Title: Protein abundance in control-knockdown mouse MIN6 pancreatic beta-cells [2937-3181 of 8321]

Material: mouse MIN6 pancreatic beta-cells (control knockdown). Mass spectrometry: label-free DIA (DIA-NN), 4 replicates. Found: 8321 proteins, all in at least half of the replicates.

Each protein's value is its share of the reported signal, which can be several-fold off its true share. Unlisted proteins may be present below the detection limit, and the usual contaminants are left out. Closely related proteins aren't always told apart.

Developmentally-regulated GTP-binding protein 1 (Drg1): 63 ppm; Ras GTPase-activating protein-binding protein 2 (G3bp2): 62 ppm; Transcription factor A, mitochondrial (Tfam): 62 ppm; Ribosome assembly protein METTL17, mitochondrial (Mettl17): 62 ppm; Synaptobrevin homolog YKT6 (Ykt6): 62 ppm; DNA ligase (Lig1): 62 ppm; Cleavage and polyadenylation specificity factor subunit 2 (Cpsf2): 62 ppm; Protein CASC3 (Casc3): 62 ppm; Ribonucleoside-diphosphate reductase subunit M2 (Rrm2): 62 ppm; Prenylcysteine oxidase 1-like (Pcyox1l): 62 ppm; Ras-related protein Rab-35 (Rab35): 62 ppm; Intraflagellar transport protein 70B (Ift70b): 62 ppm; Ubiquilin-1 (Ubqln1): 62 ppm; Phosphatidylinositol transfer protein alpha isoform (Pitpna): 62 ppm; Pyridine nucleotide-disulfide oxidoreductase domain-containing protein 1 (Pyroxd1): 62 ppm; Echinoderm microtubule-associated protein-like 2 (Eml2): 62 ppm; Hsp90 co-chaperone Cdc37-like 1 (Cdc37l1): 62 ppm; Latexin (Lxn): 62 ppm; Alanine aminotransferase 2 (Gpt2): 62 ppm; Protein sel-1 homolog 3 (Sel1l3): 62 ppm; Cullin-2 (Cul2): 62 ppm; Ubiquitin-protein ligase E3C (Ube3c): 62 ppm.
Disintegrin and metalloproteinase domain-containing protein 10 (Adam10): 62 ppm; WD repeat and HMG-box DNA binding protein 1 (Wdhd1): 62 ppm; tRNA (uracil-5-)-methyltransferase homolog B (Trmt2b): 62 ppm; Inositol-3-phosphate synthase 1 (Isyna1): 62 ppm; Small subunit processome component 20 homolog (Utp20): 62 ppm; [Pyruvate dehydrogenase [acetyl-transferring]]-phosphatase 1, mitochondrial (Pdp1): 62 ppm; ATP-binding cassette, sub-family A member 2 (Abca2): 62 ppm; Prefoldin subunit 2 (Pfdn2): 62 ppm; Neurexin-1 (Nrxn1): 61 ppm; Torsin-1A-interacting protein 2 (Tor1aip2): 61 ppm; RNA helicase (Dhx35): 61 ppm; Mitochondrial chaperone BCS1 (Bcs1l): 61 ppm; Programmed cell death protein 2 (Pdcd2): 61 ppm; Triple functional domain protein (Trio): 61 ppm; Family with sequence homology 193, member A (Fam193a): 61 ppm; Neurolysin, mitochondrial (Nln): 61 ppm; Large ribosomal subunit protein bL19m (Mrpl19): 61 ppm; Small ribosomal subunit protein mS34 (Mrps34): 61 ppm; Methylthioribulose-1-phosphate dehydratase (Apip): 61 ppm; FYVE and coiled-coil domain-containing protein 1 (Fyco1): 61 ppm; E3 ubiquitin-protein ligase MYCBP2 (Mycbp2): 61 ppm; Voltage-dependent L-type calcium channel subunit alpha-1C (Cacna1c): 61 ppm.
DnaJ homolog subfamily C member 17 (Dnajc17): 61 ppm; Ubiquitin carboxyl-terminal hydrolase 47 (Usp47): 61 ppm; H(+)/Cl(-) exchange transporter 3 (Clcn3): 61 ppm; 5'-nucleotidase domain-containing protein 3 (Nt5dc3): 61 ppm; Protein lin-52 homolog (Lin52): 61 ppm; Peroxisomal acyl-coenzyme A oxidase 3 (Acox3): 61 ppm; Staufen double-stranded RNA binding protein 1 (Stau1): 61 ppm; Mortality factor 4-like protein 2 (Morf4l2): 61 ppm; Outer kinetochore KNL1 complex subunit ZWINT (Zwint): 61 ppm; Tropomodulin-2 (Tmod2): 61 ppm; Polyamine-transporting ATPase 13A3 (Atp13a3): 61 ppm; Transcription elongation factor, mitochondrial (Tefm): 61 ppm; Septin-11 (Septin11): 61 ppm; Mitochondrial calcium uniporter regulator 1 (Mcur1): 61 ppm; eIF5-mimic protein 2 (Bzw1): 61 ppm; Enhancer of rudimentary homolog (Erh): 61 ppm; GRAM domain-containing protein 2B (Gramd2b): 61 ppm; Serine/threonine-protein kinase SMG1 (Smg1): 61 ppm; Neurochondrin (Ncdn): 61 ppm; Vacuolar protein sorting-associated protein 33A (Vps33a): 61 ppm; Guanine nucleotide-binding protein G(z) subunit alpha (Gnaz): 61 ppm; Acyl-coenzyme A thioesterase THEM4 (Them4): 61 ppm.
Metastasis-associated protein MTA1 (Mta1): 61 ppm; HECT domain E3 ubiquitin protein ligase 4 (Hectd4): 61 ppm; Protein argonaute-2 (Ago2): 61 ppm; Small ribosomal subunit protein eS24 (Rps24): 61 ppm; Coiled-coil domain-containing protein 134 (Ccdc134): 61 ppm; Coiled-coil domain-containing protein 6 (Ccdc6): 60 ppm; Heat shock 70 kDa protein 1B (Hspa1b/Hspa1a): 60 ppm; Membrane-associated guanylate kinase, WW and PDZ domain-containing protein 1 (Magi1): 60 ppm; Adipocyte-related X-chromosome expressed sequence 1 (Arxes1/Arxes2): 60 ppm; Sec1 family domain-containing protein 2 (Scfd2): 60 ppm; COP9 signalosome complex subunit 3 (Cops3): 60 ppm; Probable ATP-dependent RNA helicase DDX46 (Ddx46): 60 ppm; Transcription initiation factor IIB (Gtf2b): 60 ppm; Exocyst complex component 3 (Exoc3): 60 ppm; Glycosyltransferase 8 domain-containing protein 1 (Glt8d1): 60 ppm; Ras-related protein Rab-39B (Rab39b): 60 ppm; Solute carrier family 12 member 9 (Slc12a9): 60 ppm; Breast cancer anti-estrogen resistance protein 1 (Bcar1): 60 ppm; Retinoic acid receptor RXR-beta (Rxrb): 60 ppm; Apoptosis-enhancing nuclease (Aen): 60 ppm; SWI/SNF-related matrix-associated actin-dependent regulator of chromatin subfamily A member 1 (Smarca1): 60 ppm; Integrin alpha-3 (Itga3): 60 ppm.
Proenkephalin-B (Pdyn): 60 ppm; Small integral membrane protein 8 (Smim8): 60 ppm; Inactive C-alpha-formylglycine-generating enzyme 2 (Sumf2): 60 ppm; LRP chaperone MESD (Mesd): 60 ppm; DNA-directed RNA polymerase I subunit RPA43 (Polr1f): 60 ppm; Neurofilament heavy polypeptide (Nefh): 60 ppm; Contactin-1 (Cntn1): 60 ppm; Regulation of nuclear pre-mRNA domain-containing protein 1A (Rprd1a): 60 ppm; Protein arginine N-methyltransferase 3 (Prmt3): 60 ppm; GTP:AMP phosphotransferase AK3, mitochondrial (Ak3): 60 ppm; Torsin-3A (Tor3a): 60 ppm; DCC-interacting protein 13-alpha (Appl1): 59 ppm; F-box/LRR-repeat protein 20 (Fbxl20): 59 ppm; F-box only protein 38 (Fbxo38): 59 ppm; Gasdermin-A (Gsdma): 59 ppm; Serine/threonine-protein kinase TBK1 (Tbk1): 59 ppm; Claudin domain-containing protein 1 (Cldnd1): 59 ppm; NAD kinase 2, mitochondrial (Nadk2): 59 ppm; Dystroglycan 1 (Dag1): 59 ppm; Inositol hexakisphosphate kinase 1 (Ip6k1): 59 ppm; Nucleoporin Nup37 (Nup37): 59 ppm; DNA-directed RNA polymerase subunit (Polr3a): 59 ppm.
Phosphatidate phosphatase LPIN3 (Lpin3): 59 ppm; Lysophosphatidylglycerol acyltransferase 1 (Lpgat1): 59 ppm; Protein PALS1 (Pals1): 59 ppm; Stromal interaction molecule 2 (Stim2): 59 ppm; GTP-binding protein 4 (Gtpbp4): 59 ppm; Ribosome biogenesis protein WDR12 (Wdr12): 59 ppm; Protein rogdi homolog (Rogdi): 59 ppm; Glutaredoxin-3 (Glrx3): 59 ppm; Protein PHTF1 (Phtf1): 59 ppm; Methylmalonate-semialdehyde/malonate-semialdehyde dehydrogenase [acylating], mitochondrial (Aldh6a1): 59 ppm; Spermatogenesis-defective protein 39 homolog (Vipas39): 59 ppm; Dual specificity mitogen-activated protein kinase kinase 6 (Map2k6): 59 ppm; PDZ and LIM domain protein 7 (Pdlim7): 59 ppm; Exosome complex component RRP41 (Exosc4): 59 ppm; m7GpppX diphosphatase (Dcps): 59 ppm; RNA helicase (Dhx38): 59 ppm; Pleiotropic regulator 1 (Plrg1): 59 ppm; Syntaxin-binding protein 2 (Stxbp2): 59 ppm; Phosphatidylcholine translocator ABCB4 (Abcb4): 59 ppm; Phosphoribosyl pyrophosphate synthase-associated protein 2 (Prpsap2): 59 ppm; N-alpha-acetyltransferase 25, NatB auxiliary subunit (Naa25): 59 ppm; Rho-associated protein kinase 1 (Rock1): 59 ppm.
Dehydrogenase/reductase SDR family member 7B (Dhrs7b): 59 ppm; Wolframin (Wfs1): 59 ppm; Fucose mutarotase (Fuom): 59 ppm; Rho GTPase-activating protein 17 (Arhgap17): 59 ppm; Calpain-2 catalytic subunit (Capn2): 59 ppm; La ribonucleoprotein 1B (Larp1b): 59 ppm; Protein ecdysoneless homolog (Ecd): 59 ppm; Autophagy-related protein 2 homolog A (Atg2a): 59 ppm; DNA primase large subunit (Prim2): 59 ppm; V-type proton ATPase 116 kDa subunit a 2 (Atp6v0a2): 59 ppm; Glutathione peroxidase 7 (Gpx7): 59 ppm; Microtubule-associated protein (Mapt): 59 ppm; Lysine-specific demethylase 3B (Kdm3b): 59 ppm; Calmodulin regulator protein PCP4 (Pcp4): 59 ppm; GH3 domain-containing protein (Ghdc): 59 ppm; Alpha-ketoglutarate-dependent dioxygenase FTO (Fto): 58 ppm; Homeobox protein Nkx-6.1 (Nkx6-1): 58 ppm; E3 SUMO-protein ligase NSE2 (Nsmce2): 58 ppm; Pancreas/duodenum homeobox protein 1 (Pdx1): 58 ppm; 26S proteasome non-ATPase regulatory subunit 9 (Psmd9): 58 ppm; Mitochondrial adenyl nucleotide antiporter SLC25A25 (Slc25a25): 58 ppm; Copine-3 (Cpne3): 58 ppm.
AP-3 complex subunit beta-1 (Ap3b1): 58 ppm; Kinesin-like protein KIF22 (Kif22): 58 ppm; Prenylated Rab acceptor protein 1 (Rabac1): 58 ppm; Phospholipase ABHD3 (Abhd3): 58 ppm; Protein AF1q (Mllt11): 58 ppm; Teneurin-4 (Tenm4): 58 ppm; Trafficking kinesin-binding protein 1 (Trak1): 58 ppm; Disheveled-associated activator of morphogenesis 1 (Daam1): 58 ppm; 7-methylguanosine phosphate-specific 5'-nucleotidase (Nt5c3b): 58 ppm; Eukaryotic translation initiation factor 3 subunit J-A (Eif3j1/Eif3j2): 58 ppm; Phosphoacetylglucosamine mutase (Pgm3): 58 ppm; Cytochrome c oxidase subunit 7A2-like, mitochondrial (Cox7a2l): 58 ppm; ATP-dependent RNA helicase DDX25 (Ddx25): 58 ppm; TAF15 RNA polymerase II, TATA box binding protein (TBP)-associated factor (Taf15): 58 ppm; GPI-anchor transamidase component GPAA1 (Gpaa1): 58 ppm; Eukaryotic translation elongation factor 1 epsilon-1 (Eef1e1): 58 ppm; Superkiller complex protein 3 (Skic3): 58 ppm; Programmed cell death protein 10 (Pdcd10): 58 ppm; CLIP-associating protein 2 (Clasp2): 58 ppm; Regulator of MON1-CCZ1 complex (Rmc1): 58 ppm; ELMO domain-containing protein 2 (Elmod2): 58 ppm; Trafficking protein particle complex 8 (Trappc8): 58 ppm.
Nucleoporin p58/p45 (Nup58): 58 ppm; E3 ubiquitin-protein ligase UBR2 (Ubr2): 58 ppm; Protein phosphatase 1G (Ppm1g): 58 ppm; PHD and RING finger domain-containing protein 1 (Phrf1): 57 ppm; Ferrochelatase, mitochondrial (Fech): 57 ppm; Choline transporter-like protein 3 (Slc44a3): 57 ppm; Large ribosomal subunit protein mL46 (Mrpl46): 57 ppm; DNA repair nuclease/redox regulator APEX1 (Apex1): 57 ppm; Transcription termination factor 2, mitochondrial (Mterf2): 57 ppm; Malonate--CoA ligase ACSF3, mitochondrial (Acsf3): 57 ppm; ATP-dependent RNA helicase DHX33 (Dhx33): 57 ppm; Atypical kinase COQ8B, mitochondrial (Coq8b): 57 ppm; Zinc finger protein 706 (Znf706): 57 ppm; Prefoldin subunit 6 (Pfdn6): 57 ppm; RAB3A interacting protein (Rab3ip): 57 ppm; Sepiapterin reductase (Spr): 57 ppm; Tetratricopeptide repeat protein 27 (Ttc27): 57 ppm; Lysosomal acid phosphatase (Acp2): 57 ppm; Protein ITPRID2 (Itprid2): 57 ppm; BTB/POZ domain-containing protein KCTD3 (Kctd3): 57 ppm, seen in 3 of 4; RNA-binding protein 47 (Rbm47): 57 ppm; Neuroserpin (Serpini1): 57 ppm.
Ubiquitin-conjugating enzyme E2J 1 (Ube2j1): 57 ppm; Potassium channel tetramerisation domain containing 12 (Kctd12): 57 ppm; BolA-like protein 2 (Bola2): 57 ppm; Cellular tumor antigen p53 (Tp53): 57 ppm; PH and SEC7 domain-containing protein 1 (Psd): 57 ppm; Cell adhesion molecule 1 (Cadm1): 57 ppm; Sorting nexin-6 (Snx6): 57 ppm; Glycerol-3-phosphate acyltransferase 4 (Gpat4): 57 ppm; Mitoguardin 1 (Miga1): 57 ppm; Nucleoporin SEH1 (Seh1l): 57 ppm; Polyhomeotic-like protein 2 (Phc2): 57 ppm; Nucleolar protein 4 (Nol4): 57 ppm; Protein cereblon (Crbn): 57 ppm; Peroxisomal trans-2-enoyl-CoA reductase (Pecr): 57 ppm; Phospholipid phosphatase 5 (Plpp5): 56 ppm; Enoyl-CoA delta isomerase 2 (Eci2): 56 ppm; Protein polybromo-1 (Pbrm1): 56 ppm; Peptidylprolyl isomerase domain and WD repeat-containing protein 1 (Ppwd1): 56 ppm; Zinc finger FYVE domain-containing protein 16 (Zfyve16): 56 ppm; Histone deacetylase 1 (Hdac1): 56 ppm; ADP-ribosylation factor GTPase-activating protein 2 (Arfgap2): 56 ppm; Sulfotransferase 2B1 (Sult2b1): 56 ppm.
Leucine-rich repeat-containing protein 40 (Lrrc40): 56 ppm; Small ribosomal subunit protein mS29 (Dap3): 56 ppm; Putative GTP-binding protein 6 (Gtpbp6): 56 ppm; Acyl-coenzyme A diphosphatase NUDT19 (Nudt19): 56 ppm; Peptidyl-prolyl cis-trans isomerase F, mitochondrial (Ppif): 56 ppm; Mitotic spindle assembly checkpoint protein MAD2A (Mad2l1): 56 ppm; Probable leucine--tRNA ligase, mitochondrial (Lars2): 56 ppm; E3 ubiquitin-protein ligase UHRF2 (Uhrf2): 56 ppm; Ubiquitin carboxyl-terminal hydrolase 38 (Usp38): 56 ppm; P2Y purinoceptor 1 (P2ry1): 56 ppm; Arf-GAP with coiled-coil, ANK repeat and PH domain-containing protein (Acap3): 56 ppm; SWI/SNF-related matrix-associated actin-dependent regulator of chromatin subfamily D member 2 (Smarcd2): 56 ppm; Proline-rich transmembrane protein 1 (Prrt1): 56 ppm; Rootletin (Crocc): 56 ppm; DNA mismatch repair protein (Msh3): 56 ppm; F-box only protein 4 (Fbxo4): 56 ppm; Sister chromatid cohesion protein PDS5 homolog B (Pds5b): 56 ppm; Interferon-inducible double-stranded RNA-dependent protein kinase activator A (Prkra): 56 ppm; Ribonuclease H2 subunit B (Rnaseh2b): 56 ppm; TSC complex subunit 2 (Tsc2): 56 ppm; Mediator of RNA polymerase II transcription subunit 1 (Med1): 56 ppm; CUGBP Elav-like family member 3 (Celf3): 56 ppm.
cAMP-dependent protein kinase catalytic subunit beta (Prkacb): 56 ppm; Neurofibromin (Nf1): 56 ppm; Tight junction protein 1 (Tjp1): 56 ppm.